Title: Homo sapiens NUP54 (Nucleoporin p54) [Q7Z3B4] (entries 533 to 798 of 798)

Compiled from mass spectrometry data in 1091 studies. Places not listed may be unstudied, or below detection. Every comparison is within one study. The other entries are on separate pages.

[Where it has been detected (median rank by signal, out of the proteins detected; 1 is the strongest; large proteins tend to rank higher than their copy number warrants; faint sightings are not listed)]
CD34+ bone marrow cells  #2100 of 4100 (1 study)
MDA-MB-415 cells  #2100 of 4000 (1 study)
BT12 cells  #1600 of 2400 (1 study)
A431 cells  #3000 of 7900 (3 studies, 1500 to 3000)
esophagus  #2600 of 5900 (2 studies, 2200 to 2900)
tonsil  #2400 of 5000 (1 study)
colon organoids  #1900 of 3300 (3 studies, 1200 to 2000)
Huh7 xenograft tumor (Homo sapiens with Mus musculus)  #2200 of 4400 (1 study)
143B cells  #2300 of 4500 (1 study)
MRC-5 cells (Homo sapiens with Simian adenovirus Y25 with Severe acute respiratory syndrome coronavirus 2)  #2600 of 5900 (1 study)
H4 cells  #2400 of 5100 (1 study)
liver spheroids  #2600 of 5900 (1 study)
teratoma  #2000 of 3400 (1 study)
peripheral blood leukocytes  #2200 of 4100 (1 study)
A549-ACE2 cells  #2500 of 5700 (3 studies, 1400 to 2700)
imBMEP-A cells  #2000 of 3500 (1 study)
transplanted colon organoids  #2300 of 4700 (1 study)
Patu-T cells  #1800 of 2800 (1 study)
KCNR cells  #3200 of 8700 (1 study)
PL45 cells  #1700 of 2500 (1 study)
SW480 and SW620 cells  #2100 of 3700 (1 study)
bone marrow plasma cells  #2400 of 4900 (2 studies, 2300 to 2500)
liver  #2400 of 4800 (9 studies, middle half 1900 to 2800)
skin  #2300 of 4700 (5 studies, 2000 to 3700)
HCC1937 cells  #2200 of 4100 (1 study)
pluripotent stem cell-derived neurons  #2200 of 4100 (1 study)
kidney tubulointerstitium  #2800 of 6800 (1 study)
iPSC-derived astrocytes  #2800 of 6800 (4 studies, 1100 to 3200)
MKL-1 cells (Homo sapiens with Merkel cell polyomavirus)  #2200 of 3900 (1 study)
lung tumor  #2400 of 4700 (5 studies, 2000 to 2600)
diffuse intrinsic pontine glioma cells  #2000 of 3300 (1 study)
induced hepatocytes  #2700 of 5900 (1 study)
HFF-1 cells (Homo sapiens with Monkeypox virus)  #1900 of 3000 (1 study)
epidermis  #1800 of 2600 (1 study)
anterior lens capsule  #2600 of 5500 (1 study)
neuroblastoma cells  #2200 of 3800 (1 study)
NCI-H2030 cells  #2600 of 5600 (2 studies, 2300 to 3000)
gingival fibroblasts (Homo sapiens with Human alphaherpesvirus 1)  #2500 of 5200 (1 study)
brain  #2700 of 5700 (2 studies, 2400 to 3000)
HCCLM3 cells  #2700 of 5800 (1 study)
myoblasts  #2000 of 3400 (1 study)
limbal epithelial stem cells  #2300 of 4100 (1 study)
granulosa cells  #2400 of 4600 (3 studies, 1800 to 2500)
macrophages  #2100 of 3600 (2 studies, 1800 to 2500)
liver sinusoidal endothelial cells  #2900 of 6800 (1 study)
HaCaT cells (Homo sapiens with Human alphaherpesvirus 1)  #2700 of 5800 (1 study)
iPSC-derived midbrain dopaminergic neurons  #2900 of 6800 (2 studies, 2500 to 3400)
OVSAHO cells  #2500 of 5000 (1 study)
neural stem cell spheroids  #1800 of 2600 (1 study)
skin organoid epidermis  #3000 of 7100 (1 study)
ECRF24 cells  #2100 of 3300 (1 study)
cardiac fibroblasts  #2300 of 3900 (1 study)
CD8+ T cell clones  #1900 of 2800 (1 study)
MAST109 cells  #3400 of 8700 (1 study)
adipose tissue mast cells  #2000 of 3000 (1 study)
MNT-1 cells  #2800 of 5800 (2 studies, 2300 to 3200)
OMM2.5 cells  #2100 of 3400 (1 study)
ileum  #2200 of 3500 (1 study)
subcutaneous adipose tissue  #2500 of 4800 (2 studies, 1400 to 3700)
thyroid gland  #2300 of 4100 (2 studies, 2200 to 2400)
pancreatic tumor epithelium  #2100 of 3200 (1 study)
patient-derived glioblastoma cells  #2300 of 4100 (1 study)
epidermis of skin equivalent  #2200 of 3700 (1 study)
LNCaP AI cells  #3000 of 6700 (1 study)
myoblasts (Homo sapiens with Zika virus)  #2100 of 3300 (1 study)
Caki-2 cells  #2100 of 3300 (1 study)
rectal cancer  #2400 of 4000 (1 study)
THP-1 cells (Homo sapiens with Mycobacterium marinum)  #2100 of 3100 (1 study)
skin mast cells  #2000 of 2900 (1 study)
interventricular septum  #2800 of 5400 (1 study)
myocardium  #2900 of 6000 (1 study)
hepatocyte-like cells  #2100 of 3300 (1 study)
pelvis  #2800 of 5400 (1 study)
adipose-derived stem cells  #2100 of 3100 (1 study)
honeycomb cyst airway  #2200 of 3500 (1 study)
pancreatic islets  #2900 of 5800 (2 studies, 2400 to 3400)
colon mucosa  #2600 of 4600 (2 studies, 2400 to 2700)
A549 cells (Homo sapiens with Influenza B virus)  #2800 of 5300 (1 study)
colon  #2600 of 4600 (4 studies, 1300 to 3300)
IMR-32 cells  #2200 of 3200 (1 study)
nasal mucosa  #2400 of 4000 (1 study)
skull bone marrow  #2500 of 4300 (1 study)
pelvis bone marrow  #2800 of 5500 (1 study)
vertebra  #2900 of 5700 (1 study)
hepatic progenitor cells  #2200 of 3400 (1 study)
intestinal epithelial cell monolayers  #2900 of 5500 (1 study)
bone marrow mesenchymal stromal cells  #2700 of 4800 (2 studies, 2200 to 3200)
mature monocyte-derived dendritic cells (Homo sapiens with human herpesvirus 2)  #2400 of 3800 (1 study)
hepatic stellate cells  #3100 of 6400 (1 study)
glioblastoma tumor  #2200 of 3100 (1 study)
differentiated neurons  #2200 of 3200 (1 study)
breast  #3200 of 6600 (2 studies, 2700 to 3700)
prefrontal cortex  #3600 of 8500 (1 study)
iPSC-derived cardioids  #2700 of 4600 (1 study)
Mast97 cells  #3700 of 8700 (1 study)
kidney  #2700 of 4500 (3 studies, 1300 to 3100)
primary hepatocytes  #2900 of 5400 (2 studies, 2800 to 3000)
thoracic aorta  #3300 of 6800 (1 study)
NIH:OVCAR-3 cells  #2800 of 4900 (1 study)
white matter  #3300 of 6900 (1 study)
colorectal adenoma  #2900 of 5200 (2 studies, 2700 to 3000)
monocyte-derived mature dendritic cells (Homo sapiens with Human alphaherpesvirus 1)  #2500 of 3900 (1 study)
bile duct  #2800 of 4600 (1 study)
choroid plexus organoids  #3200 of 6300 (1 study)
bone marrow mesenchymal progenitor cells  #2400 of 3500 (1 study)
jejunal enterocytes  #3300 of 6200 (1 study)
AML blasts  #3200 of 5800 (2 studies, 2300 to 4000)
CaOV3 cells  #3000 of 5000 (1 study)
monocyte-derived mature dendritic cells  #2600 of 3900 (1 study)
right atrium  #3100 of 5200 (2 studies, 2800 to 3300)
skeletal muscle  #3000 of 5100 (1 study)
kidney tubules  #3000 of 5000 (1 study)
skull  #3100 of 5100 (1 study)
MUTZ-3 cells  #2800 of 4200 (1 study)
colon goblet cells  #3500 of 6800 (1 study)
OE33 cells  #2900 of 4600 (2 studies, 2400 to 3400)
left ventricle  #3400 of 6200 (3 studies, 3200 to 3500)
ovarian carcinoma  #2900 of 4400 (1 study)
synovial fibroblasts  #3400 of 6000 (1 study)
hepatocytes  #3200 of 5200 (2 studies, 3100 to 3300)
bronchoalveolar lavage fluid  #3100 of 4600 (1 study)
oral squamous cell carcinoma  #3100 of 4600 (1 study)
A673 cells  #3600 of 5900 (2 studies, 3300 to 3900)
kidney cortex  #3700 of 6200 (1 study)
jejunal mucosa  #3800 of 6400 (1 study)
placenta barrier model  #4000 of 7000 (1 study)
soleus muscle  #3700 of 5800 (1 study)
vertebra bone marrow  #3600 of 5400 (1 study)
left atrium  #3600 of 5300 (1 study)
metastatic pancreatic ductal adenocarcinoma tumor  #4800 of 7000 (1 study)

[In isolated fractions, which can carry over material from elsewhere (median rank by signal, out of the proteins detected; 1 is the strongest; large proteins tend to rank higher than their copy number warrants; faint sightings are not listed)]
RPE1 cells, chromatin  #200 of 4600 (1 study)
HL-60 cells, nucleus  #170 of 1300 (1 study)
HEK293 cells, chromatin  #410 of 4500 (1 study)
fibroblasts, nucleus  #550 of 6600 (1 study)
fibroblasts, nucleus (Homo sapiens with Murine respirovirus)  #610 of 6600 (1 study)
HEK293F cells, nucleus  #540 of 5100 (1 study)
HEK293 cells, Sarkosyl-soluble fraction  #450 of 3300 (1 study)
SU-DHL-5 cells, chromatin  #460 of 3400 (1 study)
NCI-H358 cells in decellularized lung scaffold, extracellular matrix extract (Homo sapiens with Rattus norvegicus)  #460 of 3000 (1 study)
KBM-7 cells, chromatin  #490 of 3200 (1 study)
HEK293T cells, gel filtration complex fractions  #380 of 1500 (1 study)
HCT116 cells, nucleus  #540 of 2700 (3 studies, 260 to 970)
PC-3 cells, membranes  #720 of 4600 (1 study)
iPSC-derived cardiac fibroblast matrix, decellularized extracellular matrix  #830 of 5700 (1 study)
SH-SY5Y cells, extracellular neuromelanin-like granules  #480 of 1900 (1 study)
foreskin fibroblasts, nucleus  #750 of 4500 (1 study)
BEAS-2B cells, nucleus  #710 of 3600 (1 study)
Huh7 cells, nucleus  #810 of 4200 (1 study)
fetal cortex cerebroids, soluble ECM fraction  #690 of 2800 (1 study)
engineered vascular tissue, ECM-enriched extract (guanidine)  #1200 of 7800 (1 study)
glioblastoma cells, mitochondria-associated membranes  #1200 of 7500 (1 study)
naive pluripotent stem cells, chromatin  #1000 of 5600 (1 study)
K562 cells, NP-40-soluble fraction  #1000 of 5400 (1 study)
IMR-90 cells, soluble fraction  #1200 of 7100 (1 study)
Jurkat cells, extracellular vesicles  #1000 of 4600 (1 study)
MDA-MB-231 cells, nucleus  #1100 of 4600 (1 study)
H1299 cells, nuclear inclusions  #940 of 3300 (1 study)
HEK293 cells, nucleoplasm  #1100 of 4000 (1 study)
K562 cells, lysosomes  #1100 of 3700 (1 study)
engineered vascular tissue, soluble extract  #1700 of 8100 (1 study)
HEK293 cells, mitochondria  #1600 of 7000 (2 studies, 1600 to 1700)
fibroblasts, organelles  #1800 of 6700 (1 study)
fibroblasts, cytosol  #1700 of 6100 (1 study)
fibroblasts, organelles (Homo sapiens with Murine respirovirus)  #1900 of 6700 (1 study)

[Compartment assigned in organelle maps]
nucleus  U2OS cells, HEK293 cells, SGBS adipocytes, SGBS preadipocytes, THP-1 cells
chromatin  A549 cells

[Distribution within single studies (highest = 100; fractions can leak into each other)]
bone cancer cell lines 100, endometrium cancer cell lines 89, autonomic ganglia cancer cell lines 85, esophagus cancer cell lines 78, down to haematopoietic and lymphoid cancer cell lines 51
Kupffer cells 100, liver sinusoidal endothelial cells 40, hepatic stellate cells 35, hepatocytes 22
RKO cells 100, induced pluripotent stem cells 67, HT-29 cells 55
HL-60 cells 100, NB4 cells 82, PL-21 cells 80, EOL-1 cells 78, down to UT-7 cells 44
embryonic stem cells 100, 2102Ep cells 59, foreskin fibroblasts 14
Panc 10.05 cells 100, HPAC cells 94, SW1990 cells 89, AsPC-1 cells 85, down to PANC-1 cells 38
A2780 cells 100, JHOC-5 cells 95, IGROV1 cells 82, KURAMOCHI cells 74, down to CaOV3 cells 45

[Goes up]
dBET6-resistant vs parental [human A1847 ovarian cancer cells]: 1.7-fold (n=4)
HIV-1 and SARS-CoV-2 co-infection vs mock [primary human brain astrocytes cultured from healthy cortical tissue]: 1.3-fold (n=3)
colorectal cancer tumor vs adjacent normal tissue [colon tissue from colorectal cancer patients]: 1.5-fold (n=45)
Httex1 72Q vs Httex1 16Q [urea-soluble insoluble fraction of human HEK293 cells transfected with huntingtin exon 1 constructs]: 2.1-fold (n=3)
MG132 vs DMSO in cysteine-free medium [human HEK293T cells]: 1.9-fold (n=4)
MERS-CoV infection (24 h) vs mock [human Huh7 hepatoma cells]: 1.4-fold (n=3)
day 7 vs day 0 of differentiation [human imBMEP-A immortalized bone marrow erythroid progenitor cells]: 2.6-fold (n=8)
iPSC 201B7 vs parental dermal fibroblasts [human induced pluripotent stem cells 201B7 vs human dermal fibroblasts HDF1388 in culture]: 1.9-fold (n=3)
hepatocellular carcinoma tumor vs adjacent non-tumor tissue [liver tissue from patients with hepatocellular carcinoma]: 2.1-fold (n=124)
E14 (1 µM, 18 h) vs DMSO [human MM.1S multiple myeloma cells]: 1.8-fold (n=4)
500 nM brequinar (7 days) vs DMSO [human PaTu-8902 pancreatic cancer cells]: 1.4-fold (n=3)
5 uM brequinar (7 days) vs DMSO [human PaTu-8902 pancreatic cancer cells]: 1.4-fold (n=3)
oxaliplatin vs untreated, both with scramble siRNA [human SW620 colorectal cancer cells]: 2.7-fold (n=3)
oxaliplatin vs untreated, both with OGT knockdown [human SW620 colorectal cancer cells]: 3.3-fold (n=3)

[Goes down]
MDM2 knockout vs non-targeting control, both infected with SARS-CoV-2 [human A549 lung adenocarcinoma cells expressing ACE2 and H2B-mRFP, infected with SARS-CoV-2]: 1.6-fold (n=4)
osteogenic induction for 14 days vs growth medium (day 0), control shRNA cells [human ASC/TERT1 adipose-derived mesenchymal stem cells carrying a control shRNA vector]: 1.5-fold (n=3)
adipogenic differentiation (14 days) vs undifferentiated [human bone marrow-derived mesenchymal stromal cells expanded in culture]: 2-fold (n=5)
day 70 vs day 0 of differentiation [human cerebral organoids derived from stem cells]: 1.5-fold (n=4)
day 120 vs day 0 of differentiation [human cerebral organoids derived from stem cells]: 1.6-fold (n=4)
cortical organoids (IDMA medium) vs undifferentiated iPSCs [10-week cortical organoids differentiated from human induced pluripotent stem cells vs human induced pluripotent stem cells (UCLiOO017-A-1 line)]: 2.1-fold (n=3)
cortical organoids (BrainPhys medium) vs undifferentiated iPSCs [10-week cortical organoids differentiated from human induced pluripotent stem cells vs human induced pluripotent stem cells (UCLiOO017-A-1 line)]: 4.1-fold (n=3)
120 days of differentiation vs undifferentiated stem cells [human neocortex-derived neuroepithelial stem cell cultures]: 1.7-fold (n=2)
NUP58 hypomorphic mutant clones vs empty vector control, both early passage [human HAP1 cells]: 2-fold (n=3)
CB039 (24 h) vs DMSO [human HCT-116 colon cancer cells]: 1.5-fold (n=4)
indisulam (24 h) vs DMSO [human HCT116 cells]: 1.6-fold (n=6)
day 12 of hepatogenic differentiation vs day 0 undifferentiated [human induced pluripotent stem cells undergoing hepatogenic differentiation]: 1.7-fold (n=4)
day 12 of HC3X differentiation vs day 0 undifferentiated [human induced pluripotent stem cells undergoing hepatogenic differentiation]: 2.2-fold (n=4)
day 20 of HC3X differentiation vs day 0 undifferentiated [human induced pluripotent stem cells undergoing hepatogenic differentiation]: 2.1-fold (n=4)
HNF4A DNA-binding domain deletion vs wild type, at day 16 [immature hepatocytes (day 16 of differentiation) derived from human embryonic stem cells]: 1.6-fold (n=4)
MVA infection (8 h) vs mock-infected [human HFFF-TERT telomerase-immortalised foreskin fibroblasts]: 3.4-fold (n=2)
MVA infection (12 h) vs mock-infected [human HFFF-TERT telomerase-immortalised foreskin fibroblasts]: 3.7-fold (n=2)
MVA infection (18 h) vs mock-infected [human HFFF-TERT telomerase-immortalised foreskin fibroblasts]: 3.4-fold (n=2)
ionizing radiation-induced senescence vs proliferating cells [human hTERT RPE-1 retinal pigment epithelial cells]: 1.8-fold (n=4)
Ngn2-induced neurons (18 days) vs hiPSCs [human hiPSC-derived Ngn2-induced neurons vs human hiPSCs]: 4.1-fold (n=2)
day 4 vs day 0 of neuronal differentiation [H9 human embryonic stem cells differentiating into induced neurons by NGN2 induction]: 1.4-fold (n=2)
day 6 vs day 0 of neuronal differentiation [H9 human embryonic stem cells differentiating into induced neurons by NGN2 induction]: 1.4-fold (n=2)
day 8 vs day 0 of neuronal differentiation [H9 human embryonic stem cells differentiating into induced neurons by NGN2 induction]: 1.4-fold (n=2)
day 10 vs day 0 of neuronal differentiation [H9 human embryonic stem cells differentiating into induced neurons by NGN2 induction]: 1.5-fold (n=2)
day 12 vs day 0 of neuronal differentiation [H9 human embryonic stem cells differentiating into induced neurons by NGN2 induction]: 1.5-fold (n=2)
9 days of differentiation vs undifferentiated iPSCs [human iPSC-derived NGN2-induced glial-free excitatory neurons (igNeurons) differentiated from iPSCs]: 2.4-fold (n=3)
day 40 neurons vs undifferentiated iPSCs [human iPSC-derived NGN2-induced glial-free excitatory neurons (igNeurons) differentiated from iPSCs]: 4-fold (n=3)
day 14 of neuronal induction vs undifferentiated iPSCs [human iPSC-derived cells carrying doxycycline-inducible NGN2, cultured feeder-free]: 1.7-fold (n=3)
day 60 vs day 5 of maturation, cTnC D65A mutant [human iPSC-derived cardiomyocytes]: 2.8-fold (n=3)
day 14 of neuronal differentiation vs undifferentiated iPSCs [human KOLF2.1J iPSCs differentiated into neurons in culture]: 1.6-fold (n=5)
day 21 of neuronal differentiation vs undifferentiated iPSCs [human KOLF2.1J iPSCs differentiated into neurons in culture]: 1.9-fold (n=5)
day 28 of neuronal differentiation vs undifferentiated iPSCs [human KOLF2.1J iPSCs differentiated into neurons in culture]: 2.3-fold (n=5)
day 13 of differentiation vs day 0 iPSCs [human Ff-I01 iPSCs differentiated into hepatocyte-like cells in 2D culture]: 1.3-fold (n=3)
day 21 of differentiation vs day 0 iPSCs [human Ff-I01 iPSCs differentiated into hepatocyte-like cells in 2D culture]: 1.7-fold (n=3)
apical-out suspension culture vs Matrigel culture, both in differentiation medium for 6 days [human jejunal enteroids derived from adult stem cells]: 1.7-fold (n=4)
MYLIP knockdown vs non-targeting control [lysosomes isolated by Lyso-IP from human K562 CRISPRi cells (total lysosomal extract)]: 1.4-fold (n=3)
day 15 of differentiation vs day 0, wild type [human LUHMES cells differentiated towards neurons in culture]: 1.5-fold (n=3)
palbociclib (7 days) vs DMSO, in serum-containing medium [human MDA-MB-231 breast cancer cells]: 1.4-fold (n=2)
palbociclib (7 days) vs DMSO, serum-free medium for the last 24 h [human MDA-MB-231 breast cancer cells]: 1.3-fold (n=3)
radioresistant vs parental (radiosensitive) [human MDA-MB-231 triple-negative breast cancer cells]: 1.7-fold (n=3)
CPYPP (10 µM, 24 h) vs untreated [human MDA-MB-435 cells]: 1.8-fold (n=2)
COX4I1 sgRNA vs control sgRNA [mitochondria isolated from human MOLM-13 Cas9-expressing leukemia cells]: 1.4-fold (n=3)
100 nM crenolanib vs DMSO control [extracellular vesicles secreted by human MOLM-14 acute myeloid leukemia cells]: 1.4-fold (n=3)
10 nM crenolanib plus 50 nM HPI-1 vs DMSO control [extracellular vesicles secreted by human MOLM-14 acute myeloid leukemia cells]: 1.4-fold (n=3)
day 8 vs day 0 of neuronal induction, 2D culture [human ReNcell neural stem cells differentiated into neurons]: 1.5-fold (n=2)
day 18 vs day 0 of neuronal induction, 2D culture [human ReNcell neural stem cells differentiated into neurons]: 1.8-fold (n=2)

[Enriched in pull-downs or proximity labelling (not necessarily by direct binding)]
ARNTL pull-down vs IgG, enzalutamide-resistant 42D cells [RIME pull-downs from human 42D enzalutamide-resistant prostate cancer cells]: 2.9-fold (n=4)
APEX-KCNK3 pull-down vs YFP or empty-vector control [streptavidin pull-downs of biotinylated proteins from human cells expressing APEX constructs]: quantified only in APEX-KCNK3 (n=3)
TSR1-GFP pull-down vs untagged control [anti-GFP pull-downs from human HCT116 cells]: 3.8-fold (n=3)
HA-miniTurboID-DPP9 S730A pull-down vs cells without bait, both with thapsigargin [streptavidin pull-downs of biotinylated proteins from human HEK293 DPP9 knockout Flp-In T-REx cells]: quantified only in mTB-DPP9 S730A bait (n=2)
GlcNAz labeling vs no GlcNAz [GlcNAz click-chemistry pull-downs from human HEK293T cells]: 25-fold (n=3)
FLAG-Nup50 (aa 1-120) pull-down vs empty vector [anti-FLAG pull-downs from human HEK293T cells]: quantified only in FLAG-Nup50 1-120 (n=3)
TRMT112-BirA* pull-down vs BirA* alone [BioID streptavidin pull-downs from human HEK293T cells]: quantified only in TRMT112 WT (n=5)
TRMT112-BirA* pull-down vs eGFP-BirA* [BioID streptavidin pull-downs from human HEK293T cells]: quantified only in TRMT112 WT (n=5)
UltraID-MALT1 wild type vs UltraID-P2A-MALT1 control [streptavidin pull-downs of biotin-labelled proteins from MALT1-knockout Jurkat cells reconstituted with UltraID constructs]: quantified only in UltraID-MALT1 wt (n=3)
ARNTL pull-down vs IgG, cells in FBS [RIME pull-downs from human LNCaP prostate cancer cells]: 2.5-fold (n=4)
anti-GR pull-down vs rabbit IgG pull-down, vehicle-treated cells [chromatin RIME pull-downs from human NALM6 B-cell acute lymphoblastic leukemia cells]: quantified only in GR vehicle (n=3)
Ac4GalNAz-labelled pull-down vs vehicle (DMSO) pull-down [streptavidin pull-downs of newly synthesized extracellular matrix proteins from human NCI-H358 lung carcinoma cells grown in decellularized rat lung scaffolds]: 5.7-fold (n=3)
MX2-TurboID fusion vs TurboID released from MX2 (T2A control), no interferon [streptavidin pull-downs of biotinylated proteins from human U87-MG cells expressing doxycycline-induced MX2 constructs with TurboID]: 5.8-fold (n=4)
MX2-TurboID fusion vs TurboID released from MX2 (T2A control), both infected with HSV-1 [streptavidin pull-downs of biotinylated proteins from human U87-MG cells expressing doxycycline-induced MX2 constructs with TurboID]: 6-fold (n=4)

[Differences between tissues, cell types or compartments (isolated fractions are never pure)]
embryonal carcinoma cells vs foreskin fibroblasts [Homo sapiens]: 3.9-fold higher (n=3)
late vs early endosomes, infected without amphotericin B [Homo sapiens A549 cells]: 1.7-fold higher (n=3)
nucleus vs cytosol, resting cells [Homo sapiens CD4+ T cells]: 4.1-fold higher (n=3)
isolated cerebral vessels vs bulk cortical tissue [cortical brain tissue of healthy adult humans]: 4.3-fold higher (n=4)
nucleus vs cytoplasm in mock-infected cells [Homo sapiens cultured cells]: 15-fold higher (n=4)
embryonic stem cells vs foreskin fibroblasts [Homo sapiens]: 6.1-fold higher (n=3)
nuclear vs cytoplasmic fraction, mock-infected [Homo sapiens foreskin fibroblasts]: 11-fold higher (n=3)
nuclear fraction vs cytoplasmic fraction [Homo sapiens HEK293F cells]: 9.4-fold higher (n=4)
HUVECs vs iPSCs [Homo sapiens]: 2.3-fold lower (n=3)
neurites vs somata, wild-type ZNF804A [Homo sapiens iPSC-derived cortical neurons]: 2-fold lower (n=5)
100,000 g pellet vs 10,000 g pellet [extracellular vesicles from conditioned medium of human Jurkat cells]: 1.6-fold lower (n=3)
KURAMOCHI vs CAOV3 cells [Homo sapiens]: 1.6-fold higher (n=6)
nucleus vs cytosol [human neural stem cells]: 1.6-fold higher (n=4)
stroma vs tumor epithelium [Homo sapiens]: 1.6-fold higher (n=15)
RKO cells vs iPSCs [Homo sapiens]: 1.5-fold higher (n=3)
extracellular vesicles vs whole cell lysate [Homo sapiens trophectoderm stem cells]: 2.5-fold lower (n=6)

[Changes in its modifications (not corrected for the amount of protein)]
K378 acetylation (Q7Z3B4): HDAC3 knockout with catalytically inactive HDAC3 vs wild type [human HAP1 cells]: 1.5-fold higher (n=3)
S289 phosphorylation (Q7Z3B4): 30 min anti-IgM stimulation vs unstimulated, both with DMSO solvent [human BL-2 Burkitt lymphoma cells]: 1.7-fold higher (n=2)
S289 phosphorylation (Q7Z3B4): DYRK1A(WT)-SFB overexpression vs parental [human RPE-1 retinal pigment epithelial cells]: 1.3-fold higher (n=4)